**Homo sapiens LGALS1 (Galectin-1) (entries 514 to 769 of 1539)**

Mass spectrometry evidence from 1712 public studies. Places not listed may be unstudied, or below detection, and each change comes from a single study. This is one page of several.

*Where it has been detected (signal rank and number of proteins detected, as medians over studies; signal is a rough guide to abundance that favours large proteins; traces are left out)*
* BT-20 cells	no. 340 of 6000 (2 studies, 170 to 520)
* occipital cortex	no. 270 of 3800 (1 study)
* peripheral blood AML blasts	no. 340 of 5500 (1 study)
* tumor	no. 360 of 6200 (1 study)
* cortex-derived Silk-Ovarioids	no. 110 of 580 (1 study)
* gingiva	no. 170 of 1400 (1 study)
* T2 cells	no. 310 of 4700 (1 study)
* intermediate monocytes	no. 290 of 4100 (1 study)
* HGEK-16 gingival keratinocytes (Homo sapiens with Aggregatibacter actinomycetemcomitans)	no. 260 of 3300 (1 study)
* HCC38 cells	no. 140 of 960 (1 study)
* lung alveoli	no. 190 of 1700 (1 study)
* vertebra bone marrow	no. 340 of 5400 (1 study)
* arterial media	no. 120 of 670 (1 study)
* Ewing sarcoma xenograft tumors (Homo sapiens with Mus musculus)	no. 350 of 5600 (1 study)
* oocytes	no. 200 of 1900 (1 study)
* 22Rv1 cells	no. 340 of 5100 (8 studies, middle half 150 to 640)
* kidney organoids	no. 290 of 3800 (2 studies, 230 to 350)
* gastric tumor stroma	no. 190 of 1500 (1 study)
* Capan-2 cells	no. 240 of 2400 (3 studies, 200 to 1000)
* hippocampal graft (Homo sapiens with Mus musculus)	no. 420 of 7600 (1 study)
* frontal lobe	no. 260 of 3000 (1 study)
* brain	no. 320 of 4500 (4 studies, 270 to 1200)
* SF188 cells	no. 260 of 2800 (1 study)
* medulla-derived Silk-Ovarioids	no. 120 of 580 (1 study)
* HGEK-16 gingival keratinocytes (Homo sapiens with Aggregatibacter aphrophilus)	no. 280 of 3300 (1 study)
* retinal pigment epithelium	no. 410 of 7100 (1 study)
* soleus muscle	no. 340 of 4700 (2 studies, 240 to 440)
* jejunal mucosa	no. 400 of 6400 (1 study)
* intracranial artery	no. 100 of 420 (1 study)
* liver	no. 340 of 4700 (20 studies, middle half 220 to 650)
* hippocampus	no. 320 of 4100 (4 studies, 120 to 370)
* temporal artery	no. 330 of 4200 (1 study)
* HaCaT cells	no. 240 of 2300 (10 studies, middle half 150 to 560)
* SEM cells	no. 460 of 8100 (1 study)
* HL-60 cells	no. 380 of 5500 (4 studies, 330 to 860)
* cerebellum	no. 310 of 3700 (5 studies, 160 to 410)
* differentiated neurons	no. 290 of 3200 (1 study)
* white matter	no. 230 of 2000 (6 studies, 68 to 370)
* EGI-1 cells	no. 390 of 5800 (1 study)
* breast lobules	no. 160 of 900 (1 study)
* AsPC-1 cells	no. 290 of 3200 (2 studies, 170 to 410)
* cancer cell lines	no. 430 of 6900 (2 studies, 220 to 640)
* pleura	no. 390 of 5500 (1 study)
* thyroid gland	no. 330 of 4000 (3 studies, 140 to 360)
* RKO cells	no. 380 of 5200 (9 studies, middle half 260 to 410)
* heart	no. 280 of 2800 (5 studies, 110 to 390)
* HPAF-II cells	no. 280 of 2700 (3 studies, 190 to 300)
* SET-2 cells	no. 410 of 5900 (1 study)
* skin dermal-epidermal junction	no. 160 of 920 (1 study)
* premotor cortex	no. 330 of 3700 (1 study)
* dermal interstitial fluid	no. 190 of 1300 (1 study)
* colorectal adenoma	no. 390 of 5200 (2 studies, 280 to 500)
* HGEK-16 gingival keratinocytes	no. 310 of 3100 (1 study)
* urothelial cells	no. 480 of 7500 (1 study)
* HFF cells infected with parasites (Toxoplasma gondii with Homo sapiens)	no. 360 of 4000 (1 study)
* breast cell lines	no. 270 of 2300 (1 study)
* HGEK-16 gingival keratinocytes (Homo sapiens with Aggregatibacter aphrophilus with Aggregatibacter actinomycetemcomitans)	no. 330 of 3300 (1 study)
* leukocytes	no. 170 of 880 (1 study)
* articular cartilage	no. 140 of 630 (3 studies, 140 to 180)
* thyroid	no. 260 of 1900 (3 studies, 90 to 420)
* HBLAK cells	no. 280 of 2400 (1 study)
* tumor interstitial fluid	no. 220 of 1400 (2 studies, 200 to 230)
* adrenal gland	no. 470 of 6300 (3 studies, 100 to 530)
* CA1 region of hippocampus	no. 430 of 5300 (1 study)
* prostate cancer cells	no. 500 of 7100 (3 studies, 220 to 510)
* colon goblet cells	no. 490 of 6800 (1 study)
* pancreas	no. 400 of 4500 (5 studies, 350 to 760)
* urothelial cells (Homo sapiens with BK polyomavirus)	no. 520 of 7500 (1 study)
* CD4+CCR6+ T cells	no. 430 of 5000 (1 study)
* kidney tubulointerstitium	no. 500 of 6800 (1 study)
* osteoblasts	no. 510 of 7100 (1 study)
* 3D intestinal model (Homo sapiens with Entamoeba histolytica)	no. 210 of 1200 (1 study)
* HEL92.1.7 cells	no. 460 of 5800 (1 study)
* A549 cells (Homo sapiens with Human adenovirus C serotype 5)	no. 460 of 5600 (1 study)
* BT12 cells	no. 300 of 2400 (1 study)
* SKM-1 cells	no. 480 of 6000 (1 study)
* ovarian carcinoma	no. 410 of 4400 (1 study)
* acute myeloid leukemia cells	no. 400 of 4300 (1 study)
* JSQ-3 cells	no. 360 of 3300 (1 study)
* umbilical artery	no. 140 of 500 (1 study)
* WM989-A6-G3 cells	no. 110 of 280 (1 study)
* Burkitt lymphoma tumor	no. 440 of 4900 (1 study)
* duodenum	no. 240 of 1500 (1 study)
* epithelium overlying fibroblastic foci	no. 320 of 2500 (1 study)
* diffuse intrinsic pontine glioma cells	no. 330 of 2600 (1 study)
* SiHa cells	no. 240 of 1400 (1 study)
* Huh7 xenograft tumor (Homo sapiens with Mus musculus)	no. 430 of 4400 (1 study)
* left atrial appendage	no. 300 of 2200 (1 study)
* VL-17A cells	no. 510 of 6100 (1 study)
* outer annulus fibrosus	no. 260 of 1500 (1 study)
* exocrine pancreas	no. 520 of 5800 (2 studies, 370 to 660)
* white blood cells	no. 320 of 2100 (2 studies, 210 to 420)
* medulloblastoma tumor	no. 630 of 8300 (1 study)
* adipocytes	no. 430 of 3700 (2 studies, 78 to 780)
* esophagus	no. 420 of 3400 (5 studies, 140 to 1200)
* MUTZ-3 cells	no. 460 of 4200 (1 study)
* HepG2 cells	no. 560 of 6000 (20 studies, middle half 370 to 860)
* CD8+ T cells	no. 350 of 2400 (4 studies, 31 to 700)
* abdominal aorta	no. 180 of 600 (1 study)
* SIG-M5 cells	no. 550 of 5800 (1 study)
* kidney	no. 380 of 2700 (8 studies, middle half 310 to 430)
* amniotic fluid cells	no. 310 of 1800 (3 studies, 4 to 310)
* MCF7 cells	no. 460 of 4000 (35 studies, middle half 220 to 1100)
* H1792 cells	no. 400 of 2900 (1 study)
* cerebellar cortex	no. 250 of 1100 (2 studies, 190 to 310)
* pancreatic islets	no. 500 of 4700 (3 studies, 150 to 920)
* 3D bone model	no. 430 of 3300 (1 study)
* dorsolateral prefrontal cortex	no. 400 of 2800 (1 study)
* occipital artery	no. 480 of 4200 (1 study)
* chronic lymphocytic leukemia cells	no. 460 of 3800 (3 studies, 330 to 500)
* bone marrow stromal cells	no. 400 of 2800 (2 studies, 77 to 730)
* BE(2)-C cells	no. 560 of 5400 (2 studies, 410 to 720)
* skin organoid epidermis	no. 660 of 7100 (1 study)
* uterine fluid	no. 390 of 2400 (1 study)
* macrophages	no. 470 of 3600 (2 studies, 29 to 920)
* CD3+ T cells	no. 440 of 3100 (1 study)
* exocrine pancreas parenchyma	no. 390 of 2500 (1 study)
* perirhinal cortex	no. 560 of 4900 (1 study)
* skeletal muscle myotubes	no. 470 of 3400 (2 studies, 3 to 940)
* intervertebral disc (Homo sapiens with Mycobacterium tuberculosis)	no. 300 of 1400 (1 study)
* LS1034 cells	no. 720 of 7900 (1 study)
* SNU-C5 cells (Homo sapiens with Escherichia coli)	no. 770 of 9100 (1 study)
* HSC-6 cells	no. 460 of 3200 (1 study)
* MCF7 and T47D cells	no. 700 of 7400 (1 study)
* cerebral organoids	no. 620 of 5700 (8 studies, middle half 280 to 1300)
* chorionic villi	no. 280 of 1100 (2 studies, 61 to 490)
* KBM-7 cells	no. 710 of 7500 (1 study)
* pancreatic ductal adenocarcinoma xenograft (Homo sapiens with Mus musculus)	no. 440 of 2800 (1 study)
* iPSC-derived retinal pigment epithelium	no. 720 of 7600 (1 study)
* MCF7-TR cells	no. 300 of 1300 (1 study)
* prostate tumor orthograft (Homo sapiens with Mus musculus)	no. 450 of 3000 (1 study)
* skeletal muscle organoids	no. 250 of 920 (1 study)
* peritoneum	no. 150 of 320 (1 study)
* neural retina	no. 240 of 810 (1 study)
* SNU-C5 cells	no. 750 of 8000 (1 study)
* alveoli	no. 320 of 1400 (1 study)
* Hep3B2.1-7 cells	no. 680 of 6600 (1 study)
* cartilage	no. 210 of 620 (1 study)
* A549 cells (Homo sapiens with Simian adenovirus Y25 with Severe acute respiratory syndrome coronavirus 2)	no. 680 of 6400 (1 study)
* intestinal organoid monolayers (Homo sapiens with microbial community)	no. 680 of 6300 (1 study)
* neuroblastoma cells	no. 350 of 1600 (3 studies, 30 to 630)
* OECM-1 cells	no. 720 of 6700 (1 study)
* MDA-MB-415 cells	no. 560 of 4000 (1 study)
* MDA-MB-435 cells	no. 400 of 2000 (1 study)
* gingival crevicular fluid (Homo sapiens with microbial community)	no. 440 of 2500 (1 study)
* sensorimotor cortex	no. 510 of 3200 (1 study)
* endothelial cells	no. 590 of 4300 (1 study)
* maternal-fetal contact region	no. 310 of 1200 (1 study)
* outer foreskin	no. 220 of 600 (1 study)
* lens capsule	no. 240 of 680 (2 studies, 120 to 360)
* VM-Cub-1 cells	no. 450 of 2400 (1 study)
* Calu-3 cells (Homo sapiens with Severe acute respiratory syndrome coronavirus 2)	no. 790 of 7400 (4 studies, 430 to 1100)
* JJN-3 cells	no. 840 of 8400 (1 study)
* mural thrombus	no. 380 of 1700 (1 study)
* GSC456 glioblastoma stem cells	no. 770 of 7000 (1 study)
* iPSC-derived midbrain progenitor cells	no. 760 of 6700 (1 study)
* skeletal muscle interstitial fluid	no. 180 of 380 (1 study)
* Merkel cell carcinoma xenograft tumor (Homo sapiens with Mus musculus)	no. 960 of 11000 (1 study)
* lymphoblastoid cells	no. 560 of 3600 (2 studies, 330 to 790)
* SQ20B cells	no. 530 of 3200 (1 study)
* pheochromocytoma cells	no. 570 of 3600 (1 study)
* bronchoalveolar lavage fluid	no. 410 of 1900 (4 studies, 260 to 680)
* iPSC-derived midbrain dopaminergic neurons	no. 780 of 6800 (2 studies, 27 to 1500)
* inner foreskin	no. 230 of 580 (1 study)
* CD4+ T cells	no. 680 of 5200 (4 studies, 60 to 1100)
* endometrial organoids	no. 310 of 1100 (1 study)
* dentate gyrus	no. 670 of 4900 (1 study)
* middle temporal gyrus	no. 550 of 3200 (1 study)
* A549-ACE2 cells (Homo sapiens with Severe acute respiratory syndrome coronavirus 2)	no. 730 of 5700 (3 studies, 83 to 2100)
* BPH1 cells	no. 390 of 1600 (1 study)
* nucleus pulposus	no. 280 of 830 (1 study)
* podocytes	no. 510 of 2700 (2 studies, 140 to 880)
* cardiac organoids	no. 720 of 5200 (2 studies, 580 to 850)
* HaCaT cells (Homo sapiens with Human alphaherpesvirus 1)	no. 760 of 5800 (1 study)
* A549-ACE2 cells	no. 750 of 5700 (3 studies, 87 to 1900)
* follicular fluid	no. 320 of 980 (1 study)
* honeycomb cyst airway	no. 600 of 3500 (1 study)
* SW1710 cells	no. 520 of 2500 (1 study)
* kidney cortex	no. 710 of 4600 (2 studies, 670 to 750)
* PLB-985 cells	no. 810 of 5900 (1 study)
* nasal secretions	no. 400 of 1400 (1 study)
* brain capillary	no. 210 of 390 (1 study)
* SUIT-2.028 cells	no. 450 of 1700 (1 study)
* CD34+ bone marrow cells	no. 690 of 4100 (1 study)
* hair shaft	no. 230 of 440 (2 studies, 200 to 250)
* internal thoracic artery endothelial cells	no. 600 of 3000 (1 study)
* cerebral arteries	no. 230 of 430 (1 study)
* C1R cells	no. 520 of 2200 (1 study)
* neurons	no. 840 of 5800 (1 study)
* aqueous humor	no. 430 of 1500 (2 studies, 420 to 440)
* umbilical cord blood	no. 520 of 2200 (1 study)
* kidney stone	no. 230 of 400 (1 study)
* spinal cord	no. 330 of 820 (1 study)
* bone marrow-derived mesenchymal stromal cells	no. 290 of 650 (1 study)
* NIH:OVCAR-3 cells	no. 800 of 4900 (1 study)
* hepatocytes	no. 680 of 3500 (7 studies, 340 to 1700)
* Jurkat cells	no. 900 of 6100 (6 studies, 260 to 3200)
* prefrontal cortex	no. 470 of 1600 (3 studies, 450 to 550)
* HepAD38 cells	no. 780 of 4400 (1 study)
* cerebrospinal fluid	no. 350 of 870 (19 studies, middle half 290 to 420)
* gastric tumor tissue immune cells	no. 480 of 1600 (1 study)
* hepatocyte spheroids	no. 680 of 3200 (3 studies, 280 to 1000)
* Calu-3 cells	no. 1100 of 7400 (2 studies, 850 to 1300)
* HEK293A cells	no. 810 of 4400 (1 study)
* sperm	no. 780 of 4000 (5 studies, 500 to 2000)
* myospheres	no. 610 of 2500 (1 study)
* tubulointerstitium	no. 440 of 1300 (1 study)
* embryo	no. 430 of 1200 (1 study)
* inner annulus fibrosus	no. 390 of 970 (1 study)
* Mast97 cells	no. 1200 of 8700 (1 study)
* 1411H cells	no. 580 of 2100 (1 study)
* TEX cells	no. 1000 of 6800 (1 study)
* testis	no. 790 of 3900 (2 studies, 490 to 1100)
* brainstem organoids	no. 700 of 3000 (1 study)
* SW480 and SW620 cells	no. 780 of 3700 (1 study)
* vitreous humor	no. 310 of 560 (3 studies, 280 to 320)
* NP/inner annulus fibrosus	no. 420 of 990 (1 study)
* NCM460 cells	no. 490 of 1300 (1 study)
* jejunal enteroids	no. 1100 of 6700 (1 study)
* C-33 A cells	no. 500 of 1400 (1 study)
* double-positive cells	no. 1000 of 5800 (1 study)
* platelets	no. 770 of 3100 (7 studies, 320 to 1100)
* mammary epithelial and breast cancer cell lines	no. 900 of 4300 (1 study)
* blood neutrophils	no. 860 of 3800 (9 studies, middle half 750 to 1300)
* MDA-MB-468 cells	no. 1000 of 5600 (5 studies, 40 to 1100)
* TIG-3 cells	no. 1100 of 6700 (1 study)
* brain parenchyma	no. 330 of 570 (1 study)
* CHME3 cells	no. 860 of 3800 (1 study)
* bile	no. 640 of 2000 (2 studies, 510 to 770)
* chorionic villus	no. 370 of 680 (1 study)
* bladder cancer cell lines	no. 1000 of 4900 (1 study)
* CHP-212 cells	no. 640 of 1900 (1 study)
* OE19 cells	no. 840 of 3200 (1 study)
* telencephalic organoids	no. 1100 of 5900 (1 study)
* B cells	no. 800 of 2900 (3 studies, 100 to 1900)
* naive T cells	no. 1100 of 5400 (1 study)
* primary hepatocytes	no. 1000 of 4900 (3 studies, 390 to 1300)
* Patu-T cells	no. 790 of 2800 (1 study)
* C3A cells	no. 890 of 3400 (1 study)
* low-density neutrophils	no. 860 of 3200 (1 study)
* liver microtissues	no. 550 of 1300 (1 study)
* sputum	no. 570 of 1400 (4 studies, 230 to 880)
* blood platelets	no. 680 of 1900 (3 studies, 600 to 1100)
* cerebellar white matter	no. 470 of 890 (1 study)
* intestine	no. 760 of 2400 (2 studies, 80 to 1400)
* lateral ganglionic eminence	no. 440 of 770 (1 study)
* HT-29 cells	no. 1400 of 8300 (4 studies, 170 to 1900)
* midbrain organoids	no. 1300 of 6300 (1 study)
* HAP1 cells	no. 1300 of 7000 (11 studies, middle half 930 to 1600)
* drain fluid	no. 620 of 1500 (1 study)
* conventional CD4+ T cells	no. 890 of 3000 (1 study)
* medial ganglionic eminence	no. 450 of 760 (1 study)
* epidermal keratinocytes	no. 910 of 2900 (3 studies, 67 to 1300)
* small airway	no. 860 of 2600 (1 study)
* DLD-1 cells	no. 1400 of 6800 (4 studies, 330 to 3300)
* temporal cortex	no. 1200 of 4800 (2 studies, 440 to 1900)